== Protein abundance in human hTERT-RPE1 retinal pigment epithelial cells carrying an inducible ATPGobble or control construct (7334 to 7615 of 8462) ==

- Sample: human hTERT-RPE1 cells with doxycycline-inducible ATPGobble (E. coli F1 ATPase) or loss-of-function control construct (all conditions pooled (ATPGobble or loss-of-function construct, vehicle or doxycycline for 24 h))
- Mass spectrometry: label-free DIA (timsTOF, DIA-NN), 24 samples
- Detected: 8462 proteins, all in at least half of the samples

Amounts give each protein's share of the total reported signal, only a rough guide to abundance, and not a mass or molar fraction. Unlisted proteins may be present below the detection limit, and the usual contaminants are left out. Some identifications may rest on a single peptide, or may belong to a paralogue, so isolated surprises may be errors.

7334. SEMA3F – Semaphorin-3F — 4.6 ppm, detected in 21 of 24
7335. PATZ1 – POZ-, AT hook-, and zinc finger-containing protein 1 — 4.6 ppm, detected in 23 of 24
7336. ZC3H6 – Zinc finger CCCH domain-containing protein 6 — 4.6 ppm, detected in 22 of 24
7337. CUL9 – Cullin-9 — 4.6 ppm, detected in 16 of 24
7338. BEND3 – BEN domain-containing protein 3 — 4.6 ppm, detected in 21 of 24
7339. DTWD1 – tRNA-uridine aminocarboxypropyltransferase 1 — 4.5 ppm, detected in 23 of 24
7340. ZEB1 – Zinc finger E-box-binding homeobox 1 — 4.5 ppm
7341. PTPRS – Receptor-type tyrosine-protein phosphatase S — 4.5 ppm
7342. EFCAB14 – EF-hand calcium-binding domain-containing protein 14 — 4.5 ppm, detected in 23 of 24
7343. COL18A1 – Collagen alpha-1(XVIII) chain — 4.5 ppm, detected in 21 of 24
7344. EFEMP2 – EGF-containing fibulin-like extracellular matrix protein 2 — 4.5 ppm
7345. RFWD3 – E3 ubiquitin-protein ligase RFWD3 — 4.5 ppm, detected in 21 of 24
7346. SIAE – Sialate O-acetylesterase — 4.5 ppm, detected in 21 of 24
7347. RHBDD1 – Rhomboid-related protein 4 — 4.5 ppm
7348. PRR14L – Protein PRR14L — 4.5 ppm, detected in 20 of 24
7349. SAV1 – Protein salvador homolog 1 — 4.5 ppm
7350. KLHL25 – Kelch-like protein 25 — 4.5 ppm, detected in 23 of 24
7351. MTHFSD – Methenyltetrahydrofolate synthase domain-containing protein — 4.5 ppm, detected in 23 of 24
7352. PLCL2 – Inactive phospholipase C-like protein 2 — 4.5 ppm
7353. RBFA – Putative ribosome-binding factor A, mitochondrial — 4.5 ppm, detected in 16 of 24
7354. KLF12 – Krueppel-like factor 12 — 4.5 ppm, detected in 21 of 24
7355. FAM221A – Protein FAM221A — 4.5 ppm, detected in 23 of 24
7356. GAS2L3 – GAS2-like protein 3 — 4.5 ppm
7357. ZNF146 – Zinc finger protein OZF — 4.5 ppm, detected in 21 of 24
7358. CSNK1G2 – Casein kinase I isoform gamma-2 — 4.5 ppm, detected in 21 of 24
7359. FBXW5 – F-box/WD repeat-containing protein 5 — 4.5 ppm, detected in 23 of 24
7360. ALKBH6 – Probable RNA/DNA demethylase ALKBH6 — 4.5 ppm
7361. STON1 – Stonin-1 — 4.5 ppm, detected in 23 of 24
7362. ING3 – Inhibitor of growth protein 3 — 4.5 ppm, detected in 23 of 24
7363. RBKS – Ribokinase — 4.5 ppm, detected in 19 of 24
7364. FGFRL1 – Fibroblast growth factor receptor-like 1 — 4.5 ppm, detected in 22 of 24
7365. UBALD2 – UBA-like domain-containing protein 2 — 4.5 ppm, detected in 21 of 24
7366. TCEAL9 – Transcription elongation factor A protein-like 9 — 4.5 ppm, detected in 21 of 24
7367. TAF1B – TATA box-binding protein-associated factor RNA polymerase I subunit B — 4.4 ppm, detected in 23 of 24
7368. JMY – Junction-mediating and -regulatory protein — 4.4 ppm
7369. KPNA5 – Importin subunit alpha-6 — 4.4 ppm, detected in 23 of 24
7370. CAMKMT – Calmodulin-lysine N-methyltransferase — 4.4 ppm, detected in 23 of 24
7371. APC – Adenomatous polyposis coli protein — 4.4 ppm, detected in 22 of 24
7372. NRK – Nik-related protein kinase — 4.4 ppm
7373. LRRC28 – Leucine-rich repeat-containing protein 28 — 4.4 ppm, detected in 21 of 24
7374. MKRN1 – E3 ubiquitin-protein ligase makorin-1 — 4.4 ppm, detected in 23 of 24
7375. MAML2 – Mastermind-like protein 2 — 4.4 ppm
7376. KDM2B – Lysine-specific demethylase 2B — 4.4 ppm, detected in 19 of 24
7377. ADCY3 – Adenylate cyclase type 3 — 4.4 ppm, detected in 23 of 24
7378. CLUAP1 – Clusterin-associated protein 1 — 4.4 ppm, detected in 17 of 24
7379. IMPA2 – Inositol monophosphatase 2 — 4.4 ppm, detected in 23 of 24
7380. SIN3B – Paired amphipathic helix protein Sin3b — 4.4 ppm
7381. ZBTB4 – Zinc finger and BTB domain-containing protein 4 — 4.4 ppm, detected in 22 of 24
7382. CCNYL1 – Cyclin-Y-like protein 1 — 4.4 ppm
7383. USP20 – Ubiquitin carboxyl-terminal hydrolase 20 — 4.4 ppm, detected in 22 of 24
7384. IQSEC2 – IQ motif and SEC7 domain-containing protein 2 — 4.4 ppm, detected in 23 of 24
7385. SGCB – Beta-sarcoglycan — 4.4 ppm, detected in 23 of 24
7386. KAT2A – Histone acetyltransferase KAT2A — 4.4 ppm, detected in 20 of 24
7387. UBE2G1 – Ubiquitin-conjugating enzyme E2 G1 — 4.3 ppm, detected in 22 of 24
7388. ADCY9 – Adenylate cyclase type 9 — 4.3 ppm, detected in 23 of 24
7389. TMEM35B – Transmembrane protein 35B — 4.3 ppm, detected in 22 of 24
7390. OSBPL7 – Oxysterol-binding protein-related protein 7 — 4.3 ppm, detected in 23 of 24
7391. FAM169A – Soluble lamin-associated protein of 75 kDa — 4.3 ppm, detected in 23 of 24
7392. REX1BD – Required for excision 1-B domain-containing protein — 4.3 ppm, detected in 22 of 24
7393. TRIM62 – E3 ubiquitin-protein ligase TRIM62 — 4.3 ppm, detected in 18 of 24
7394. RAP1GAP2 – Rap1 GTPase-activating protein 2 — 4.3 ppm
7395. FAM76B – Protein FAM76B — 4.3 ppm, detected in 23 of 24
7396. MATN2 – Matrilin-2 — 4.3 ppm
7397. RPGRIP1L – Protein fantom — 4.3 ppm, detected in 19 of 24
7398. PHETA1 – Sesquipedalian-1 — 4.3 ppm, detected in 21 of 24
7399. CHST12 – Carbohydrate sulfotransferase 12 — 4.3 ppm, detected in 22 of 24
7400. ZNF385A – Zinc finger protein 385A — 4.3 ppm, detected in 22 of 24
7401. CCNC – Cyclin-C — 4.3 ppm
7402. TRMT61B – tRNA (adenine(58)-N(1))-methyltransferase, mitochondrial — 4.3 ppm, detected in 20 of 24
7403. HDAC4 – Histone deacetylase 4 — 4.3 ppm, detected in 23 of 24
7404. ITPR2 – Inositol 1,4,5-trisphosphate-gated calcium channel ITPR2 — 4.3 ppm, detected in 23 of 24
7405. ZDHHC21 – Palmitoyltransferase ZDHHC21 — 4.3 ppm, detected in 23 of 24
7406. MSRB2 – Methionine-R-sulfoxide reductase B2, mitochondrial — 4.3 ppm, detected in 22 of 24
7407. BARD1 – BRCA1-associated RING domain protein 1 — 4.3 ppm, detected in 23 of 24
7408. BRF1 – Transcription factor IIIB 90 kDa subunit — 4.3 ppm, detected in 22 of 24
7409. RAD51D – DNA repair protein RAD51 homolog 4 — 4.3 ppm, detected in 23 of 24
7410. MARCHF6 – E3 ubiquitin-protein ligase MARCHF6 — 4.2 ppm, detected in 23 of 24
7411. SLIT3 – Slit homolog 3 protein — 4.2 ppm
7412. DENND1B – DENN domain-containing protein 1B — 4.2 ppm
7413. DMAC2L – ATP synthase subunit s, mitochondrial — 4.2 ppm, detected in 23 of 24
7414. PPM1H – Protein phosphatase 1H — 4.2 ppm, detected in 23 of 24
7415. YDJC – Carbohydrate deacetylase — 4.2 ppm, detected in 15 of 24
7416. TRERF1 – Transcriptional-regulating factor 1 — 4.2 ppm
7417. PDE7A – High affinity 3',5'-cyclic-AMP phosphodiesterase 7A — 4.2 ppm, detected in 22 of 24
7418. TMCO6 – Transmembrane and coiled-coil domain-containing protein 6 — 4.2 ppm
7419. FEM1B – Protein fem-1 homolog B — 4.2 ppm
7420. PARL – Presenilin-associated rhomboid-like protein, mitochondrial — 4.2 ppm, detected in 23 of 24
7421. PIGM – GPI alpha-1,4-mannosyltransferase I, catalytic subunit — 4.2 ppm, detected in 20 of 24
7422. IFI30 – Gamma-interferon-inducible lysosomal thiol reductase — 4.2 ppm, detected in 17 of 24
7423. MIEF1 – Mitochondrial dynamics protein MIEF1 — 4.2 ppm, detected in 23 of 24
7424. SSBP2 – Single-stranded DNA-binding protein 2 — 4.2 ppm
7425. PACC1 – Proton-activated chloride channel — 4.2 ppm, detected in 21 of 24
7426. MTG2 – Mitochondrial ribosome-associated GTPase 2 — 4.2 ppm, detected in 23 of 24
7427. C4orf46 – Renal cancer differentiation gene 1 protein — 4.2 ppm, detected in 18 of 24
7428. UBIAD1 – UbiA prenyltransferase domain-containing protein 1 — 4.2 ppm, detected in 15 of 24
7429. PLA2G12A – Group XIIA secretory phospholipase A2 — 4.2 ppm
7430. EPC2 – Enhancer of polycomb homolog 2 — 4.2 ppm
7431. RPUSD3 – Mitochondrial mRNA pseudouridine synthase RPUSD3 — 4.2 ppm, detected in 23 of 24
7432. ARID4A – AT-rich interactive domain-containing protein 4A — 4.2 ppm, detected in 23 of 24
7433. DOP1A – Protein DOP1A — 4.2 ppm, detected in 23 of 24
7434. YAF2 – YY1-associated factor 2 — 4.2 ppm, detected in 23 of 24
7435. FZD7 – Frizzled-7 — 4.2 ppm, detected in 23 of 24
7436. CEP112 – Centrosomal protein of 112 kDa — 4.2 ppm
7437. DENND2A – DENN domain-containing protein 2A — 4.2 ppm, detected in 23 of 24
7438. C9orf72 – Guanine nucleotide exchange factor C9orf72 — 4.2 ppm, detected in 21 of 24
7439. KATNBL1 – KATNB1-like protein 1 — 4.1 ppm
7440. ABITRAM – Protein Abitram — 4.1 ppm
7441. RFXAP – Regulatory factor X-associated protein — 4.1 ppm
7442. SETD1B – Histone-lysine N-methyltransferase SETD1B — 4.1 ppm, detected in 23 of 24
7443. ATRIP – ATR-interacting protein — 4.1 ppm
7444. UBXN8 – UBX domain-containing protein 8 — 4.1 ppm
7445. MSL3 – MSL complex subunit 3 — 4.1 ppm, detected in 21 of 24
7446. MARS2 – Methionine--tRNA ligase, mitochondrial — 4.1 ppm
7447. CTSK – Cathepsin K — 4.1 ppm, detected in 23 of 24
7448. PIP4P1 – Type 1 phosphatidylinositol 4,5-bisphosphate 4-phosphatase — 4.1 ppm, detected in 21 of 24
7449. NUDT14 – Uridine diphosphate glucose pyrophosphatase NUDT14 — 4.1 ppm, detected in 16 of 24
7450. OAZ2 – Ornithine decarboxylase antizyme 2 — 4.1 ppm, detected in 18 of 24
7451. SP140L – Nuclear body protein SP140-like protein — 4.1 ppm
7452. N4BP2L2 – NEDD4-binding protein 2-like 2 — 4.1 ppm, detected in 22 of 24
7453. SGK3 – Serine/threonine-protein kinase Sgk3 — 4.1 ppm, detected in 23 of 24
7454. SAMD8 – Sphingomyelin synthase-related protein 1 — 4.1 ppm, detected in 17 of 24
7455. ZNF507 – Zinc finger protein 507 — 4.1 ppm, detected in 22 of 24
7456. CTDSP1 – Carboxy-terminal domain RNA polymerase II polypeptide A small phosphatase 1 — 4.1 ppm, detected in 17 of 24
7457. METTL18 – Histidine protein methyltransferase 1 homolog — 4.1 ppm, detected in 23 of 24
7458. ULBP3 – UL16-binding protein 3 — 4.1 ppm
7459. PDK2 – [Pyruvate dehydrogenase (acetyl-transferring)] kinase isozyme 2, mitochondrial — 4.1 ppm, detected in 23 of 24
7460. SYTL4 – Synaptotagmin-like protein 4 — 4.1 ppm, detected in 23 of 24
7461. HMGN3 – High mobility group nucleosome-binding domain-containing protein 3 — 4.1 ppm, detected in 22 of 24
7462. TBL1X – F-box-like/WD repeat-containing protein TBL1X — 4.1 ppm, detected in 20 of 24
7463. KLHL18 – Kelch-like protein 18 — 4.1 ppm
7464. ZNRF1 – E3 ubiquitin-protein ligase ZNRF1 — 4.1 ppm, detected in 22 of 24
7465. CHCHD7 – Coiled-coil-helix-coiled-coil-helix domain-containing protein 7 — 4.1 ppm
7466. MBOAT2 – Membrane-bound glycerophospholipid O-acyltransferase 2 — 4.1 ppm, detected in 23 of 24
7467. BRI3 – Membrane protein BRI3 — 4.1 ppm, detected in 20 of 24
7468. CEP76 – Centrosomal protein of 76 kDa — 4.1 ppm, detected in 23 of 24
7469. KIF7 – Kinesin-like protein KIF7 — 4.1 ppm, detected in 22 of 24
7470. KDELR1 – ER lumen protein-retaining receptor 1 — 4.1 ppm, detected in 23 of 24
7471. TMLHE – Trimethyllysine dioxygenase, mitochondrial — 4 ppm, detected in 20 of 24
7472. PXDC1 – PX domain-containing protein 1 — 4 ppm, detected in 23 of 24
7473. CTF1 – Cardiotrophin-1 — 4 ppm, detected in 23 of 24
7474. FBXL6 – F-box/LRR-repeat protein 6 — 4 ppm, detected in 23 of 24
7475. POTEKP – Putative beta-actin-like protein 3 — 4 ppm
7476. FAM222B – Protein FAM222B — 4 ppm
7477. CRY1 – Cryptochrome-1 — 4 ppm, detected in 22 of 24
7478. COQ10B – Coenzyme Q-binding protein COQ10 homolog B, mitochondrial — 4 ppm, detected in 17 of 24
7479. LAYN – Layilin — 4 ppm
7480. TTC8 – Tetratricopeptide repeat protein 8 — 4 ppm
7481. XRCC3 – DNA repair protein XRCC3 — 4 ppm, detected in 23 of 24
7482. ISCA1 – Iron-sulfur cluster assembly 1 homolog, mitochondrial — 4 ppm, detected in 22 of 24
7483. PIAS1 – E3 SUMO-protein ligase PIAS1 — 4 ppm
7484. LAMTOR4 – Ragulator complex protein LAMTOR4 — 4 ppm, detected in 19 of 24
7485. RBMXL1 – RNA binding motif protein, X-linked-like-1 — 4 ppm
7486. RNASEL – 2-5A-dependent ribonuclease — 4 ppm
7487. HYAL2 – Hyaluronidase-2 — 4 ppm, detected in 20 of 24
7488. OBI1 – ORC ubiquitin ligase 1 — 4 ppm, detected in 21 of 24
7489. DAAM1 – Disheveled-associated activator of morphogenesis 1 — 4 ppm, detected in 20 of 24
7490. RCAN3 – Calcipressin-3 — 4 ppm, detected in 22 of 24
7491. BMAL1 – Basic helix-loop-helix ARNT-like protein 1 — 4 ppm, detected in 22 of 24
7492. FST – Follistatin — 4 ppm, detected in 22 of 24
7493. ZBTB38 – Zinc finger and BTB domain-containing protein 38 — 4 ppm, detected in 20 of 24
7494. TMEM168 – Transmembrane protein 168 — 4 ppm, detected in 22 of 24
7495. FAM76A – Protein FAM76A — 4 ppm, detected in 22 of 24
7496. B9D1 – B9 domain-containing protein 1 — 4 ppm, detected in 21 of 24
7497. AP5S1 – AP-5 complex subunit sigma-1 — 3.9 ppm
7498. LIMD2 – LIM domain-containing protein 2 — 3.9 ppm, detected in 20 of 24
7499. MBTPS2 – Membrane-bound transcription factor site-2 protease — 3.9 ppm, detected in 22 of 24
7500. AGA – N(4)-(beta-N-acetylglucosaminyl)-L-asparaginase — 3.9 ppm, detected in 23 of 24
7501. MAFG – Transcription factor MafG — 3.9 ppm, detected in 23 of 24
7502. CAPRIN2 – Caprin-2 — 3.9 ppm, detected in 22 of 24
7503. PJA1 – E3 ubiquitin-protein ligase Praja-1 — 3.9 ppm
7504. WHAMM – WASP homolog-associated protein with actin, membranes and microtubules — 3.9 ppm, detected in 21 of 24
7505. ASH1L – Histone-lysine N-methyltransferase ASH1L — 3.9 ppm, detected in 22 of 24
7506. LDB3 – LIM domain-binding protein 3 — 3.9 ppm
7507. ZCCHC2 – Zinc finger CCHC domain-containing protein 2 — 3.9 ppm, detected in 23 of 24
7508. BICRA – BRD4-interacting chromatin-remodeling complex-associated protein — 3.9 ppm, detected in 23 of 24
7509. APBA3 – Amyloid-beta A4 precursor protein-binding family A member 3 — 3.9 ppm
7510. CPAP – Centrosomal P4.1-associated protein — 3.9 ppm
7511. SYT11 – Synaptotagmin-11 — 3.9 ppm, detected in 23 of 24
7512. MAPDA – N6-Methyl-AMP deaminase — 3.9 ppm, detected in 23 of 24
7513. SEMA4B – Semaphorin-4B — 3.9 ppm, detected in 22 of 24
7514. RPS6KA6 – Ribosomal protein S6 kinase alpha-6 — 3.9 ppm, detected in 15 of 24
7515. INO80D – INO80 complex subunit D — 3.9 ppm, detected in 19 of 24
7516. RAB3IP – Rab-3A-interacting protein — 3.9 ppm, detected in 23 of 24
7517. SNAPC3 – snRNA-activating protein complex subunit 3 — 3.9 ppm, detected in 23 of 24
7518. PPP1R13B – Apoptosis-stimulating of p53 protein 1 — 3.9 ppm
7519. MDGA1 – MAM domain-containing glycosylphosphatidylinositol anchor protein 1 — 3.9 ppm, detected in 21 of 24
7520. PPP1R12B – Protein phosphatase 1 regulatory subunit 12B — 3.9 ppm, detected in 23 of 24
7521. SIVA1 – Apoptosis regulatory protein Siva — 3.9 ppm
7522. IL1RAP – Interleukin-1 receptor accessory protein — 3.9 ppm, detected in 19 of 24
7523. GLT8D2 – Glycosyltransferase 8 domain-containing protein 2 — 3.9 ppm, detected in 17 of 24
7524. ANGPT1 – Angiopoietin-1 — 3.9 ppm, detected in 19 of 24
7525. BMPR2 – Bone morphogenetic protein receptor type-2 — 3.8 ppm
7526. GTPBP8 – GTP-binding protein 8 — 3.8 ppm, detected in 23 of 24
7527. TAF3 – Transcription initiation factor TFIID subunit 3 — 3.8 ppm
7528. EIF5A2 – Eukaryotic translation initiation factor 5A-2 — 3.8 ppm, detected in 23 of 24
7529. S100PBP – S100P-binding protein — 3.8 ppm
7530. ZNF581 – Zinc finger protein 581 — 3.8 ppm, detected in 18 of 24
7531. DCP2 – m7GpppN-mRNA hydrolase — 3.8 ppm, detected in 21 of 24
7532. RNF167 – E3 ubiquitin-protein ligase RNF167 — 3.8 ppm, detected in 20 of 24
7533. ABCB8 – Mitochondrial potassium channel ATP-binding subunit — 3.8 ppm, detected in 20 of 24
7534. SLC9A1 – Sodium/hydrogen exchanger 1 — 3.8 ppm, detected in 23 of 24
7535. ADCY6 – Adenylate cyclase type 6 — 3.8 ppm, detected in 23 of 24
7536. DENND4B – DENN domain-containing protein 4B — 3.8 ppm
7537. ALKBH8 – tRNA (carboxymethyluridine(34)-5-O)-methyltransferase ALKBH8 — 3.8 ppm
7538. CIB1 – Calcium and integrin-binding protein 1 — 3.8 ppm
7539. TRMT2B – tRNA (uracil-5-)-methyltransferase homolog B — 3.8 ppm, detected in 19 of 24
7540. ANKRD13C – Ankyrin repeat domain-containing protein 13C — 3.8 ppm, detected in 20 of 24
7541. TDG – G/T mismatch-specific thymine DNA glycosylase — 3.8 ppm, detected in 22 of 24
7542. PKMYT1 – Membrane-associated tyrosine- and threonine-specific cdc2-inhibitory kinase — 3.8 ppm, detected in 20 of 24
7543. ABHD4 – (Lyso)-N-acylphosphatidylethanolamine lipase — 3.8 ppm, detected in 23 of 24
7544. LMBRD1 – Lysosomal cobalamin transport escort protein LMBD1 — 3.8 ppm
7545. SMIM26 – Small integral membrane protein 26 — 3.8 ppm, detected in 20 of 24
7546. CD70 – CD70 antigen — 3.8 ppm, detected in 20 of 24
7547. LIN52 – Protein lin-52 homolog — 3.8 ppm, detected in 22 of 24
7548. ICAM1 – Intercellular adhesion molecule 1 — 3.8 ppm
7549. TSPAN4 – Tetraspanin-4 — 3.8 ppm, detected in 17 of 24
7550. ADGRA3 – Adhesion G protein-coupled receptor A3 — 3.7 ppm, detected in 16 of 24
7551. AURKAIP1 – Small ribosomal subunit protein mS38 — 3.7 ppm, detected in 18 of 24
7552. UPF3A – Regulator of nonsense transcripts 3A — 3.7 ppm, detected in 21 of 24
7553. COQ3 – Ubiquinone biosynthesis O-methyltransferase, mitochondrial — 3.7 ppm, detected in 22 of 24
7554. NLRP1 – NACHT, LRR and PYD domains-containing protein 1 — 3.7 ppm, detected in 21 of 24
7555. VGLL4 – Transcription cofactor vestigial-like protein 4 — 3.7 ppm
7556. SPPL3 – Signal peptide peptidase-like 3 — 3.7 ppm, detected in 23 of 24
7557. SLC11A2 – Natural resistance-associated macrophage protein 2 — 3.7 ppm, detected in 20 of 24
7558. SIK1 – Serine/threonine-protein kinase SIK1 — 3.7 ppm, detected in 23 of 24
7559. NSD1 – Histone-lysine N-methyltransferase, H3 lysine-36 specific — 3.7 ppm, detected in 23 of 24
7560. DNAJB5 – DnaJ homolog subfamily B member 5 — 3.7 ppm, detected in 21 of 24
7561. PLSCR4 – Phospholipid scramblase 4 — 3.7 ppm, detected in 18 of 24
7562. HACD1 – Very-long-chain (3R)-3-hydroxyacyl-CoA dehydratase 1 — 3.7 ppm, detected in 23 of 24
7563. TNFAIP8L1 – Tumor necrosis factor alpha-induced protein 8-like protein 1 — 3.7 ppm, detected in 21 of 24
7564. MITD1 – MIT domain-containing protein 1 — 3.7 ppm, detected in 23 of 24
7565. DDB2 – DNA damage-binding protein 2 — 3.7 ppm, detected in 20 of 24
7566. GADD45B – Growth arrest and DNA damage-inducible protein GADD45 beta — 3.7 ppm, detected in 21 of 24
7567. DSEL – Dermatan-sulfate epimerase-like protein — 3.7 ppm, detected in 23 of 24
7568. SNX25 – Sorting nexin-25 — 3.7 ppm, detected in 23 of 24
7569. GET1 – Guided entry of tail-anchored proteins factor 1 — 3.7 ppm
7570. TSPAN3 – Tetraspanin-3 — 3.7 ppm, detected in 22 of 24
7571. FBH1 – F-box DNA helicase 1 — 3.7 ppm, detected in 22 of 24
7572. ATP9B – Probable phospholipid-transporting ATPase IIB — 3.7 ppm
7573. ZNF511 – Zinc finger protein 511 — 3.7 ppm
7574. C22orf39 – Synaptic plasticity regulator PANTS — 3.7 ppm, detected in 18 of 24
7575. NHS – Actin remodeling regulator NHS — 3.6 ppm, detected in 22 of 24
7576. MAN1A1 – Mannosyl-oligosaccharide 1,2-alpha-mannosidase IA — 3.6 ppm, detected in 21 of 24
7577. SLC35B3 – Adenosine 3'-phospho 5'-phosphosulfate transporter 2 — 3.6 ppm, detected in 22 of 24
7578. COX11 – Cytochrome c oxidase assembly protein COX11, mitochondrial — 3.6 ppm, detected in 23 of 24
7579. STIL – SCL-interrupting locus protein — 3.6 ppm, detected in 22 of 24
7580. LGALS3BP – Galectin-3-binding protein — 3.6 ppm, detected in 23 of 24
7581. EEF2KMT – Protein-lysine N-methyltransferase EEF2KMT — 3.6 ppm, detected in 21 of 24
7582. INPP5J – Phosphatidylinositol 4,5-bisphosphate 5-phosphatase A — 3.6 ppm, detected in 18 of 24
7583. RAB5IF – GEL complex subunit OPTI — 3.6 ppm, detected in 22 of 24
7584. SFR1 – Swi5-dependent recombination DNA repair protein 1 homolog — 3.6 ppm
7585. CLDND1 – Claudin domain-containing protein 1 — 3.6 ppm, detected in 23 of 24
7586. ZC3H8 – Zinc finger CCCH domain-containing protein 8 — 3.6 ppm, detected in 22 of 24
7587. DHX58 – ATP-dependent RNA helicase DHX58 — 3.6 ppm, detected in 21 of 24
7588. GABARAPL1 – Gamma-aminobutyric acid receptor-associated protein-like 1 — 3.6 ppm, detected in 20 of 24
7589. HHIP – Hedgehog-interacting protein — 3.6 ppm, detected in 22 of 24
7590. CTH – Cystathionine gamma-lyase — 3.6 ppm, detected in 22 of 24
7591. TMT1B – Thiol S-methyltransferase TMT1B — 3.6 ppm, detected in 22 of 24
7592. DGUOK – Deoxyguanosine kinase, mitochondrial — 3.6 ppm
7593. TCF4 – Transcription factor 4 — 3.6 ppm, detected in 19 of 24
7594. RIN3 – Ras and Rab interactor 3 — 3.6 ppm
7595. ARHGAP6 – Rho GTPase-activating protein 6 — 3.6 ppm, detected in 17 of 24
7596. ZNF768 – Zinc finger protein 768 — 3.6 ppm, detected in 17 of 24
7597. KDM5A – Lysine-specific demethylase 5A — 3.6 ppm, detected in 23 of 24
7598. TSPAN2 – Tetraspanin-2 — 3.5 ppm, detected in 23 of 24
7599. KRTCAP2 – Dolichyl-diphosphooligosaccharide--protein glycosyltransferase subunit KCP2 — 3.5 ppm
7600. NFKBIA – NF-kappa-B inhibitor alpha — 3.5 ppm
7601. FANCE – Fanconi anemia group E protein — 3.5 ppm, detected in 17 of 24
7602. NPAT – Protein NPAT — 3.5 ppm, detected in 22 of 24
7603. SHISA4 – Protein shisa-4 — 3.5 ppm, detected in 15 of 24
7604. CCDC106 – Coiled-coil domain-containing protein 106 — 3.5 ppm, detected in 22 of 24
7605. HROB – Homologous recombination OB-fold protein — 3.5 ppm, detected in 23 of 24
7606. SAMTOR – S-adenosylmethionine sensor upstream of mTORC1 — 3.5 ppm, detected in 21 of 24
7607. KBTBD7 – Kelch repeat and BTB domain-containing protein 7 — 3.5 ppm, detected in 20 of 24
7608. BMP1 – Bone morphogenetic protein 1 — 3.5 ppm, detected in 23 of 24
7609. RCCD1 – RCC1 domain-containing protein 1 — 3.5 ppm, detected in 21 of 24
7610. ALKBH1 – Nucleic acid dioxygenase ALKBH1 — 3.5 ppm
7611. RNF10 – E3 ubiquitin-protein ligase RNF10 — 3.5 ppm, detected in 23 of 24
7612. LATS2 – Serine/threonine-protein kinase LATS2 — 3.5 ppm, detected in 22 of 24
7613. ARRB1 – Beta-arrestin-1 — 3.5 ppm
7614. RTKN2 – Rhotekin-2 — 3.5 ppm, detected in 17 of 24
7615. C1orf21 – Uncharacterized protein C1orf21 — 3.5 ppm